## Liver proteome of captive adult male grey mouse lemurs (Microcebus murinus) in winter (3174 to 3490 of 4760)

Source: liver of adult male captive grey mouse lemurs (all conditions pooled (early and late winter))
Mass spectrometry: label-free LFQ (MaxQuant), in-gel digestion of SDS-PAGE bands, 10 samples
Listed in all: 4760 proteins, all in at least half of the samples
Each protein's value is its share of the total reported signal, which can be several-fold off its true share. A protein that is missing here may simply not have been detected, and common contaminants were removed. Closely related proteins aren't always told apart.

XP_012633719.1 – molybdenum cofactor biosynthesis protein 1 isoform X2	5.4 ppm
XP_012607130.1 – pre-mRNA-splicing factor 38B	5.4 ppm
XP_012615254.1 – nicotinamide riboside kinase 1 isoform X1	5.4 ppm
XP_012611657.2 – cytosolic endo-beta-N-acetylglucosaminidase	5.4 ppm
XP_012632605.1 – ubiquitin carboxyl-terminal hydrolase 32 isoform X2	5.4 ppm
XP_012592082.1 – syntaxin-7	5.4 ppm
XP_012641650.1 – ATP-binding cassette sub-family F member 2	5.4 ppm
XP_012610961.1 – vesicle transport protein USE1	5.4 ppm
XP_012598115.1 – tubulin polymerization-promoting protein family member 3	5.4 ppm, detected in 7 of 10
XP_012619769.1 – serine/threonine-protein phosphatase 4 catalytic subunit	5.4 ppm
XP_012624544.1 – mitochondrial import receptor subunit TOM5 homolog	5.3 ppm
XP_012603410.1 – phosphoribosyl pyrophosphate synthase-associated protein 2 isoform X1	5.3 ppm
XP_012616307.1 – glutathione S-transferase A1-like isoform X1	5.3 ppm
XP_012615149.1 – nucleoporin Nup43	5.3 ppm
XP_012618552.1 – rootletin isoform X5	5.3 ppm, detected in 8 of 10
XP_012619039.1 – hematopoietic prostaglandin D synthase isoform X1	5.3 ppm
XP_012646857.1 – exosome component 10 isoform X2	5.3 ppm
XP_020141699.1 – alpha-1-antichymotrypsin-like	5.3 ppm
XP_012604123.1 – signal transducing adapter molecule 1 isoform X2	5.3 ppm
XP_012610649.1 – GDP-fucose protein O-fucosyltransferase 1 isoform X2	5.2 ppm
XP_012646134.1 – repressor of yield of DENV protein	5.2 ppm
XP_020143253.1 – ribosomal RNA small subunit methyltransferase NEP1	5.2 ppm, detected in 9 of 10
XP_012594098.1 – plasma serine protease inhibitor	5.2 ppm
XP_012631771.1 – DNA-directed RNA polymerase II subunit RPB1	5.2 ppm
XP_020141531.1 – protein FAM98B	5.2 ppm
XP_012618131.1 – graves disease carrier protein	5.2 ppm
XP_012592061.1 – band 4.1-like protein 2 isoform X2	5.2 ppm
XP_012636672.1 – mitochondrial import inner membrane translocase subunit Tim21	5.2 ppm
XP_012612265.1 – splicing factor 3B subunit 5	5.2 ppm
XP_012610922.1 – protein phosphatase 1 regulatory subunit 21 isoform X6	5.1 ppm
XP_012634896.1 – WAS protein family homolog 1	5.1 ppm
YP_009192251.1 – cytochrome c oxidase subunit I (mitochondrion)	5.1 ppm
XP_020145655.1 – fatty acid-binding protein, heart	5.1 ppm
XP_020145255.1 – GTPase IMAP family member 5	5.1 ppm
XP_012635352.1 – ras-related GTP-binding protein C isoform X1	5.1 ppm
XP_012592719.2 – HLA class I histocompatibility antigen, B-37 alpha chain-like	5.1 ppm, detected in 9 of 10
XP_012633657.1 – DNA-directed RNA polymerase II subunit RPB7	5.1 ppm
XP_012594898.1 – ensconsin isoform X4	5.1 ppm
XP_012591183.1 – microtubule-associated proteins 1A/1B light chain 3B	5.1 ppm
XP_012643717.1 – nuclear receptor-binding protein isoform X2	5.1 ppm
XP_012596018.1 – mitochondrial import inner membrane translocase subunit Tim22	5.1 ppm
XP_020143641.1 – X-ray repair cross-complementing protein 5	5.1 ppm
XP_012646670.1 – HCLS1-associated protein X-1 isoform X1	5.1 ppm
XP_012630183.1 – protein FAM98C	5.1 ppm
XP_012601194.1 – calponin-2	5.1 ppm
XP_012596251.1 – clustered mitochondria protein homolog isoform X3	5.1 ppm
XP_012636630.1 – serine/arginine-rich splicing factor 5 isoform X2	5.1 ppm
XP_012600574.1 – methylosome subunit pICln	5.1 ppm
XP_012625914.1 – ras-related protein Rab-22A isoform X2	5.1 ppm
XP_012617741.2 – nicotinamide/nicotinic acid mononucleotide adenylyltransferase 3 isoform X1	5 ppm
XP_012646629.1 – protein S100-A12	5 ppm, detected in 9 of 10
XP_012604683.1 – metalloreductase STEAP3	5 ppm, detected in 9 of 10
XP_012631444.1 – E3 ubiquitin-protein ligase HECTD3 isoform X2	5 ppm
XP_012628181.1 – protein FAM160B1	5 ppm
XP_012610689.1 – sulfiredoxin-1	5 ppm
XP_012626583.1 – microtubule-associated protein 4 isoform X18	5 ppm, detected in 8 of 10
XP_012595868.1 – integrin alpha-2 isoform X3	5 ppm
XP_012638549.1 – ras-related protein Rab-27A	5 ppm
XP_012635946.1 – importin subunit alpha-5	5 ppm
XP_012636840.1 – dedicator of cytokinesis protein 1 isoform X3	5 ppm
XP_020136923.1 – methionine synthase	5 ppm
XP_020139834.1 – vacuolar protein sorting-associated protein 45	5 ppm
XP_012634991.1 – peroxisomal carnitine O-octanoyltransferase isoform X1	5 ppm
XP_012628375.1 – opioid growth factor receptor isoform X2	5 ppm
XP_012601344.1 – ubiquitin-conjugating enzyme E2 R1	4.9 ppm
XP_020143177.1 – solute carrier organic anion transporter family member 1A2	4.9 ppm
XP_012617100.1 – ran-binding protein 3 isoform X4	4.9 ppm
XP_012632820.1 – protein Hook homolog 3 isoform X1	4.9 ppm
XP_012623057.1 – sorting nexin-27 isoform X2	4.9 ppm
XP_012600707.1 – protein TANC1 isoform X3	4.9 ppm
XP_012598738.1 – vacuolar protein sorting-associated protein VTA1 homolog	4.9 ppm
XP_020136636.1 – eukaryotic translation initiation factor 4 gamma 3 isoform X13	4.9 ppm
XP_012621905.1 – vacuolar protein sorting-associated protein 18 homolog	4.9 ppm
XP_012639140.1 – arfaptin-1 isoform X1	4.9 ppm
XP_012626414.1 – beta-mannosidase	4.9 ppm
XP_020138617.1 – serine/threonine-protein kinase ULK1	4.9 ppm
XP_020139451.1 – scaffold attachment factor B1 isoform X10	4.9 ppm
XP_012606150.1 – ribosomal protein S6 kinase alpha-1 isoform X3	4.9 ppm
XP_012617309.1 – 3 beta-hydroxysteroid dehydrogenase/Delta 5--_4-isomerase type 2 isoform X2	4.9 ppm
XP_012641494.1 – ubiquitin-protein ligase E3C	4.9 ppm
XP_012623391.1 – double-stranded RNA-specific adenosine deaminase isoform X4	4.9 ppm
XP_012608181.1 – mitochondrial inner membrane protein OXA1L	4.9 ppm
XP_012610363.1 – RNA-binding protein 39 isoform X5	4.9 ppm
XP_012621352.1 – migration and invasion enhancer 1 isoform X2	4.9 ppm
XP_012643168.1 – rho-related GTP-binding protein RhoB	4.8 ppm
XP_012592563.1 – desmocollin-2 isoform X3	4.8 ppm
XP_012629382.1 – serine/threonine-protein phosphatase 4 regulatory subunit 3A isoform X2	4.8 ppm
XP_012621462.1 – CDK5 regulatory subunit-associated protein 3 isoform X2	4.8 ppm
XP_012640842.2 – protein FAM49B	4.8 ppm
XP_012635468.2 – integrin beta-2	4.8 ppm
XP_012618538.1 – adaptin ear-binding coat-associated protein 2 isoform X2	4.8 ppm
XP_012626695.1 – laminin subunit beta-2	4.8 ppm
XP_012615863.1 – lysophospholipid acyltransferase 5	4.8 ppm
XP_020138528.1 – N-alpha-acetyltransferase 25, NatB auxiliary subunit	4.8 ppm
XP_012611745.1 – protein phosphatase 1B isoform X3	4.8 ppm
XP_012598055.1 – engulfment and cell motility protein 3 isoform X5	4.8 ppm
XP_012621265.1 – TATA-binding protein-associated factor 172 isoform X2	4.7 ppm
XP_012617799.1 – RING-box protein 2 isoform X1	4.7 ppm
XP_012628898.1 – E3 ubiquitin-protein ligase HECTD1 isoform X5	4.7 ppm
XP_012608763.1 – centromere/kinetochore protein zw10 homolog	4.7 ppm
XP_012627349.1 – rab9 effector protein with kelch motifs isoform X5	4.7 ppm, detected in 8 of 10
XP_012593084.1 – GRIP and coiled-coil domain-containing protein 2	4.7 ppm
XP_012635031.1 – metalloreductase STEAP4	4.7 ppm, detected in 9 of 10
XP_012638012.1 – desmoglein-2 isoform X1	4.7 ppm
XP_012597983.2 – AP-1 complex subunit gamma-1 isoform X3	4.7 ppm
XP_012612830.1 – fibulin-1 isoform X1	4.7 ppm, detected in 9 of 10
XP_020141008.1 – chromatin target of PRMT1 protein isoform X4	4.7 ppm
XP_012613701.1 – probable ATP-dependent RNA helicase DDX23 isoform X2	4.7 ppm
XP_012634658.1 – programmed cell death protein 10	4.7 ppm, detected in 8 of 10
XP_012611475.1 – magnesium-dependent phosphatase 1	4.7 ppm
XP_020140456.1 – putative bifunctional UDP-N-acetylglucosamine transferase and deubiquitinase ALG13	4.7 ppm
XP_012601585.1 – serine/threonine-protein phosphatase 4 regulatory subunit 1 isoform X8	4.7 ppm
XP_012634354.1 – cytoglobin isoform X1	4.7 ppm
XP_012611483.1 – epimerase family protein SDR39U1 isoform X1	4.7 ppm
XP_012630269.1 – heat shock 70 kDa protein 12A isoform X6	4.7 ppm
XP_012617626.1 – serine/threonine-protein phosphatase 2A catalytic subunit alpha isoform	4.7 ppm
XP_012598727.1 – membrane primary amine oxidase-like	4.6 ppm
XP_012641994.1 – mitochondrial import inner membrane translocase subunit Tim10 B	4.6 ppm
XP_020144605.1 – metastasis suppressor protein 1 isoform X7	4.6 ppm
XP_012608079.1 – polyadenylate-binding protein 2	4.6 ppm
XP_020140950.1 – ubiquitin carboxyl-terminal hydrolase isozyme L1	4.6 ppm, detected in 7 of 10
XP_012623482.1 – 28S ribosomal protein S33, mitochondrial	4.6 ppm, detected in 9 of 10
XP_020144415.1 – guanine nucleotide-binding protein G(I)/G(S)/G(O) subunit gamma-12	4.6 ppm
XP_020141392.1 – nuclear export mediator factor NEMF	4.6 ppm
XP_012644743.1 – 2,5-phosphodiesterase 12	4.6 ppm
XP_012640444.1 – CDKN2A-interacting protein isoform X1	4.6 ppm
XP_012630682.1 – galectin-10-like	4.6 ppm, detected in 7 of 10
XP_012646141.1 – ubiquitin-like protein 5	4.6 ppm
XP_012628631.1 – 60S ribosomal protein L7-like 1 isoform X2	4.6 ppm, detected in 9 of 10
XP_012599928.1 – tubulin alpha-8 chain	4.6 ppm
XP_012628415.1 – elongation factor 1-alpha 2	4.5 ppm
XP_012615926.1 – complement C1r subcomponent	4.5 ppm
XP_020140284.1 – interferon-induced GTP-binding protein Mx1	4.5 ppm, detected in 9 of 10
XP_012602548.2 – tryptophan--tRNA ligase, cytoplasmic	4.5 ppm
XP_012597717.1 – claudin-4	4.5 ppm
XP_012629180.1 – leucyl-cystinyl aminopeptidase isoform X1	4.5 ppm
XP_012635431.1 – N-myc-interactor	4.5 ppm
XP_012635591.1 – rho GTPase-activating protein 17 isoform X4	4.5 ppm
XP_012595697.1 – cell differentiation protein RCD1 homolog isoform X1	4.5 ppm
XP_012619147.1 – myeloperoxidase	4.5 ppm
XP_012627552.1 – long-chain fatty acid transport protein 4	4.5 ppm
XP_020142546.1 – SLA class II histocompatibility antigen, DQ haplotype D alpha chain-like	4.5 ppm
XP_020143489.1 – SCY1-like protein 2 isoform X2	4.5 ppm
XP_012616812.1 – tubulin alpha-1C chain	4.5 ppm
XP_012604691.1 – guanylate-binding protein 2	4.5 ppm
XP_012628915.1 – striatin-3 isoform X6	4.5 ppm
XP_012603022.1 – di-N-acetylchitobiase	4.5 ppm
XP_012630113.1 – serine--tRNA ligase, mitochondrial isoform X1	4.5 ppm
XP_020141701.1 – uncharacterized protein LOC105862892	4.5 ppm
XP_020138018.1 – nucleoporin SEH1	4.4 ppm
XP_012601608.1 – phosphatidate phosphatase LPIN2 isoform X3	4.4 ppm
XP_012612200.1 – ADP-ribosylation factor-like protein 15 isoform X3	4.4 ppm
XP_012624986.1 – chitinase domain-containing protein 1	4.4 ppm
XP_012631710.1 – glutathione peroxidase 7	4.4 ppm
XP_020137911.1 – glycerol-3-phosphate dehydrogenase 1-like protein	4.4 ppm
XP_012642353.1 – probable cytosolic iron-sulfur protein assembly protein CIAO1 isoform X1	4.4 ppm
XP_012632133.1 – synaptosomal-associated protein 29	4.4 ppm
XP_012633637.1 – 4F2 cell-surface antigen heavy chain isoform X1	4.4 ppm
XP_012592352.1 – endothelin-converting enzyme 2-like	4.4 ppm
XP_012620437.1 – N-alpha-acetyltransferase 16, NatA auxiliary subunit isoform X2	4.4 ppm
XP_012629838.1 – ras-related protein Rap-2b	4.4 ppm
XP_012635748.1 – apolipoprotein D	4.4 ppm
XP_012620376.1 – aftiphilin isoform X2	4.4 ppm
XP_012605397.1 – FACT complex subunit SSRP1 isoform X2	4.4 ppm
XP_012609780.1 – bifunctional polynucleotide phosphatase/kinase	4.4 ppm
XP_012613337.1 – prefoldin subunit 3 isoform X7	4.4 ppm
XP_012600123.1 – deubiquitinating protein VCIP135	4.4 ppm
XP_020143135.1 – kinesin-like protein KIF21A	4.4 ppm
XP_012595869.1 – molybdopterin synthase catalytic subunit	4.3 ppm
XP_012632726.1 – uncharacterized protein C17orf62 homolog	4.3 ppm
XP_012602014.1 – beta,beta-carotene 15,15-dioxygenase	4.3 ppm
XP_012627863.1 – glutaredoxin 2 isoform X1	4.3 ppm
XP_012635776.1 – nuclear cap-binding protein subunit 2 isoform X4	4.3 ppm
XP_012591284.1 – CTP synthase 1 isoform X1	4.3 ppm
XP_012639310.1 – collagen type IV alpha-3-binding protein isoform X2	4.3 ppm
XP_012598687.1 – interferon-induced 35 kDa protein	4.3 ppm
XP_012591000.1 – BRO1 domain-containing protein BROX	4.3 ppm
XP_012644052.1 – ancient ubiquitous protein 1	4.3 ppm
XP_020141374.1 – melanoma inhibitory activity protein 2 isoform X4	4.3 ppm
XP_012601158.2 – neutrophil elastase	4.3 ppm
XP_012616642.1 – prefoldin subunit 4 isoform X2	4.3 ppm
XP_012594746.1 – zinc transporter ZIP14 isoform X2	4.3 ppm
XP_012594958.1 – liprin-beta-1 isoform X5	4.3 ppm
XP_012603222.1 – BH3-interacting domain death agonist isoform X2	4.3 ppm, detected in 9 of 10
XP_012606872.1 – DNA-directed RNA polymerase II subunit RPB3	4.3 ppm
XP_012640439.1 – RWD domain-containing protein 4 isoform X1	4.3 ppm
XP_012608332.1 – non-secretory ribonuclease-like	4.3 ppm
XP_012605788.1 – PRKC apoptosis WT1 regulator protein	4.2 ppm
XP_012631547.1 – ATP synthase mitochondrial F1 complex assembly factor 1 isoform X1	4.2 ppm
XP_020140865.1 – enolase-phosphatase E1	4.2 ppm
XP_012594431.1 – alsin isoform X2	4.2 ppm
XP_012605439.1 – mitochondrial import inner membrane translocase subunit Tim10	4.2 ppm
XP_012636581.1 – vesicle transport through interaction with t-SNAREs homolog 1B	4.2 ppm
XP_012602590.2 – asporin	4.2 ppm
XP_012614681.2 – 2-acylglycerol O-acyltransferase 3-like	4.2 ppm
XP_012636028.1 – glycogen synthase kinase-3 beta isoform X2	4.2 ppm
XP_012617504.1 – zinc finger protein 706	4.2 ppm
XP_012632758.1 – ATP-dependent zinc metalloprotease YME1L1	4.2 ppm
XP_020145390.1 – voltage-dependent calcium channel subunit alpha-2/delta-1	4.2 ppm
XP_012594572.1 – mannosyl-oligosaccharide 1,2-alpha-mannosidase IA	4.2 ppm
XP_012640714.1 – phosphatidate cytidylyltransferase, mitochondrial isoform X3	4.2 ppm
XP_012596998.1 – biliverdin reductase A isoform X3	4.1 ppm
XP_012614570.1 – Golgi to ER traffic protein 4 homolog isoform X1	4.1 ppm
XP_012643765.1 – 39S ribosomal protein L33, mitochondrial isoform X2	4.1 ppm
XP_012635982.1 – hematopoietic lineage cell-specific protein	4.1 ppm
XP_012602410.1 – vesicle-associated membrane protein 7 isoform X1	4.1 ppm
XP_020135804.1 – nucleoside diphosphate-linked moiety X motif 6	4.1 ppm
XP_020143948.1 – heterogeneous nuclear ribonucleoprotein A3 isoform X3	4.1 ppm
XP_012612954.1 – RNA-binding protein 4 isoform X1	4.1 ppm
XP_012616865.1 – creatine kinase M-type	4.1 ppm
XP_012644921.1 – cytoskeleton-associated protein 5-like	4.1 ppm
XP_012612762.1 – protein FAM3C	4.1 ppm
XP_012607176.1 – histone-lysine N-methyltransferase setd3	4.1 ppm
XP_012634936.1 – zinc finger CCCH domain-containing protein 15	4.1 ppm
XP_020145352.1 – mitochondrial inner membrane protease subunit 2 isoform X2	4.1 ppm
XP_012595849.1 – polyadenylate-binding protein-interacting protein 1 isoform X2	4.1 ppm
XP_012623033.1 – MMS19 nucleotide excision repair protein homolog isoform X5	4.1 ppm
XP_020140296.1 – vitamin K-dependent protein S isoform X2	4.1 ppm
XP_012598652.1 – max-like protein X isoform X2	4.1 ppm
XP_012622743.2 – sickle tail protein homolog isoform X3	4.1 ppm
XP_012627635.1 – endophilin-B2 isoform X4	4 ppm
XP_020141057.1 – glycosaminoglycan xylosylkinase isoform X2	4 ppm
XP_020139854.1 – UDP-glucuronosyltransferase 2B4-like isoform X5	4 ppm
XP_012613247.1 – malonyl-CoA-acyl carrier protein transacylase, mitochondrial	4 ppm
XP_012641477.1 – heat shock 70 kDa protein 13 isoform X1	4 ppm
XP_012634888.2 – proline-, glutamic acid- and leucine-rich protein 1	4 ppm
XP_012625798.1 – exosome complex component RRP42 isoform X1	4 ppm
XP_012633491.1 – delta(14)-sterol reductase	4 ppm
XP_012602920.1 – translational activator of cytochrome c oxidase 1	4 ppm
XP_012625877.1 – tubulin beta-1 chain	4 ppm
XP_012603083.1 – serine/threonine-protein phosphatase PGAM5, mitochondrial isoform X1	4 ppm, detected in 8 of 10
XP_012606235.1 – ribose-phosphate pyrophosphokinase 1	4 ppm
XP_012622537.1 – inaD-like protein	4 ppm, detected in 8 of 10
XP_012613461.1 – nidogen-2 isoform X4	4 ppm
XP_012608932.2 – mitochondrial calcium uniporter regulator 1	4 ppm
XP_012643948.1 – putative ATP-dependent RNA helicase DHX57	4 ppm
XP_012609968.1 – exosome complex component RRP4	4 ppm
XP_012599643.1 – liprin-beta-2 isoform X11	4 ppm
XP_012600569.2 – phosphatidylinositol 3,4,5-trisphosphate 5-phosphatase 2 isoform X1	4 ppm
XP_020145517.1 – tensin-3 isoform X2	4 ppm
XP_012598335.1 – H/ACA ribonucleoprotein complex subunit 3	4 ppm
XP_012626738.1 – dystroglycan	4 ppm
XP_012620943.1 – serine/threonine-protein kinase 10 isoform X1	4 ppm
XP_012636126.1 – phosphatidylinositol 4-phosphate 3-kinase C2 domain-containing subunit alpha isoform X2	4 ppm
XP_012601767.1 – creatine kinase B-type	4 ppm
XP_012616672.1 – syntaxin-8 isoform X2	4 ppm
XP_012617994.1 – calcium uniporter protein, mitochondrial	3.9 ppm
XP_012632342.1 – inositol polyphosphate 1-phosphatase isoform X1	3.9 ppm
XP_012620860.1 – histone deacetylase 1 isoform X2	3.9 ppm
XP_012598569.1 – SNW domain-containing protein 1 isoform X2	3.9 ppm
XP_012630417.1 – DNA-directed RNA polymerase II subunit RPB9	3.9 ppm
XP_012601661.1 – mRNA cap guanine-N7 methyltransferase isoform X2	3.9 ppm
XP_012594605.1 – sideroflexin-4	3.9 ppm
XP_012601083.2 – cohesin subunit SA-2	3.9 ppm
XP_012623080.1 – acyl-coenzyme A thioesterase THEM4 isoform X1	3.9 ppm
XP_020135783.1 – ELMO domain-containing protein 2	3.9 ppm
XP_012641218.1 – RNA-binding protein 26 isoform X16	3.9 ppm
XP_020143158.1 – biogenesis of lysosome-related organelles complex 1 subunit 1	3.9 ppm
XP_012591801.1 – 28S ribosomal protein S18b, mitochondrial	3.9 ppm
XP_012624050.1 – low affinity immunoglobulin gamma Fc region receptor II-b isoform X4	3.9 ppm
XP_012597246.1 – polymerase delta-interacting protein 3 isoform X1	3.9 ppm
XP_012628901.1 – TOM1-like protein 1 isoform X1	3.9 ppm
XP_012598611.1 – cell cycle control protein 50A	3.9 ppm
XP_012624711.1 – perilipin-5	3.9 ppm
XP_012624163.1 – alkaline phosphatase, tissue-nonspecific isozyme isoform X2	3.9 ppm
XP_012622919.1 – U4/U6 small nuclear ribonucleoprotein Prp3 isoform X1	3.9 ppm
XP_012620589.1 – methyltransferase-like protein 13	3.9 ppm
XP_020146116.1 – protein argonaute-3	3.9 ppm, detected in 8 of 10
XP_012625565.1 – ribonuclease P protein subunit p25-like protein	3.9 ppm
XP_012602528.1 – dnaJ homolog subfamily C member 2 isoform X1	3.9 ppm
XP_012602486.1 – quinone oxidoreductase-like protein 1 isoform X1	3.9 ppm
XP_012646567.1 – synaptopodin isoform X1	3.9 ppm
XP_012641658.1 – NEDD8 ultimate buster 1 isoform X1	3.9 ppm
XP_012597760.2 – proteasome maturation protein	3.9 ppm
XP_012625032.1 – interferon-induced transmembrane protein 3-like	3.9 ppm
XP_012629695.1 – carbonic anhydrase 3	3.9 ppm, detected in 9 of 10
XP_012639622.1 – ankyrin repeat domain-containing protein 50 isoform X1	3.8 ppm, detected in 9 of 10
XP_020144183.1 – thyroid adenoma-associated protein isoform X3	3.8 ppm
XP_012632973.1 – HD domain-containing protein 2 isoform X2	3.8 ppm
XP_020139882.1 – THUMP domain-containing protein 3	3.8 ppm
XP_012597893.1 – 60S ribosome subunit biogenesis protein NIP7 homolog	3.8 ppm
XP_012591725.1 – androgen receptor	3.8 ppm
XP_012628361.1 – oxysterol-binding protein-related protein 2 isoform X2	3.8 ppm
XP_012604777.1 – sushi domain-containing protein 2 isoform X1	3.8 ppm, detected in 9 of 10
XP_012639531.1 – peptidylprolyl isomerase domain and WD repeat-containing protein 1 isoform X1	3.8 ppm
XP_012635188.1 – tRNA pseudouridine synthase A, mitochondrial isoform X1	3.8 ppm
XP_012616129.1 – adaptin ear-binding coat-associated protein 1	3.8 ppm
XP_012620891.1 – protein tyrosine phosphatase type IVA 2	3.8 ppm
XP_012631065.1 – ATP-dependent RNA helicase DDX18	3.8 ppm
XP_012646209.1 – pre-mRNA-splicing factor SYF1	3.8 ppm
XP_012646628.1 – protein S100-A8	3.8 ppm
XP_012598837.1 – alanine--tRNA ligase, mitochondrial	3.8 ppm
XP_012597197.1 – GTP-binding protein 1 isoform X1	3.7 ppm
XP_012639076.1 – guanylate cyclase soluble subunit beta-1	3.7 ppm
XP_012632391.1 – unconventional myosin-Ib isoform X6	3.7 ppm
XP_012604389.1 – protein Red	3.7 ppm
XP_020142543.1 – HLA class II histocompatibility antigen, DQ beta 1 chain	3.7 ppm
XP_012629016.1 – vacuolar protein sorting-associated protein 11 homolog	3.7 ppm
XP_020136537.1 – brain-specific angiogenesis inhibitor 1-associated protein 2 isoform X3	3.7 ppm
XP_012617803.1 – sodium/potassium-transporting ATPase subunit beta-3	3.7 ppm
XP_020141638.1 – hepatic triacylglycerol lipase	3.7 ppm
XP_012616034.1 – von Willebrand factor	3.7 ppm
XP_012619679.1 – integrin alpha-L isoform X4	3.7 ppm
XP_012622763.1 – phosphatidylinositol 5-phosphate 4-kinase type-2 alpha isoform X1	3.7 ppm
XP_012623688.1 – ADP-dependent glucokinase isoform X2	3.7 ppm
XP_012604964.2 – vacuolar protein sorting-associated protein 26A	3.7 ppm
XP_020144130.1 – U5 small nuclear ribonucleoprotein 40 kDa protein-like	3.7 ppm
XP_012607376.1 – rho guanine nucleotide exchange factor 7 isoform X7	3.7 ppm
XP_012591797.1 – influenza virus NS1A-binding protein	3.7 ppm
XP_012625657.1 – eukaryotic translation initiation factor 1b	3.7 ppm
XP_012625612.1 – ubiquitin-conjugating enzyme E2 R2	3.7 ppm, detected in 9 of 10
XP_012601838.1 – zinc finger FYVE domain-containing protein 21 isoform X2	3.7 ppm, detected in 9 of 10
XP_012620878.2 – alpha-taxilin	3.7 ppm
XP_012613823.1 – phylloquinone omega-hydroxylase CYP4F2-like	3.7 ppm, detected in 9 of 10
XP_012643828.1 – protein dpy-30 homolog	3.7 ppm
XP_012643658.1 – transmembrane protein 214 isoform X1	3.7 ppm
XP_020135979.1 – DCC-interacting protein 13-alpha	3.7 ppm